# Mus musculus Protein FAM219B (Fam219b) [Q14DQ1]

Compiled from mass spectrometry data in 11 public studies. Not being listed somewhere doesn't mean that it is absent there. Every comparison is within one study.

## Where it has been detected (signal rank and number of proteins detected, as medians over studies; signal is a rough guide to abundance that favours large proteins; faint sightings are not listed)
- glomerulus	#4400 of 6300 (1 study)
- peritoneal macrophages	#4700 of 6800 (1 study)
- brain	#7300 of 11000 (1 study)

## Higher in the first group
- cultured primary mouse mast cells; IgE and IL-4 vs untreated: 1.8× (n=4)

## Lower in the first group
- B cells purified from lymph nodes of adult C57BL/6 mice; anti-IgM (40 h) vs naive: quantified only in naive (n=3)
- B cells purified from lymph nodes of adult C57BL/6 mice; anti-IgM + anti-CD40 (40 h) vs naive: quantified only in naive (n=3)
- primary cortical neurons cultured from E16.5 C57BL/6 mouse embryos; NMDA-induced chemical LTD vs untreated: 1.4× (n=4)
- cultured primary mouse mast cells; IgE and IL-33 vs untreated: 2× (n=4)
- oocytes isolated from mouse ovaries; postnatal day 21 vs day 15: quantified only in P15 (n=6)
- primary hepatocytes isolated from liver of adult male C57BL/6NTac mice and 2D-cultured vs liver of adult male C57BL/6NTac mice; 24 h 2D culture of primary hepatocytes vs whole liver: quantified only in Liver (n=8)

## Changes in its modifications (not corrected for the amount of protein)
- S122 and/or S127 phosphorylation (Q14DQ1): quiescent primary lung fibroblasts from mice, grown to confluence in culture; 32 °C vs 37 °C, both in 350 mOsm/l medium: 1.6× higher (n=2)
- S125 and/or S127 phosphorylation (Q14DQ1): mouse Ba/F3 pro-B cells expressing JAK2; JAK2 V617F vs wild-type JAK2, both untreated: quantified only in WT untreated (n=4)
- Y135 phosphotyrosine (Q14DQ1): mouse NMuMG mammary epithelial cells stably expressing the indicated construct; Fgfr2 lacking exon 18 vs full-length Fgfr2: 3.8× lower (n=3)
- Y139 phosphotyrosine (Q14DQ1): mouse NMuMG mammary epithelial cells stably expressing the indicated construct; Fgfr2 lacking exon 18 vs full-length Fgfr2: 2.7× lower (n=3)
- Y59 phosphotyrosine (Q14DQ1): mouse NMuMG mammary epithelial cells stably expressing the indicated construct; Fgfr2 lacking exon 18 vs full-length Fgfr2: 3.3× lower (n=3)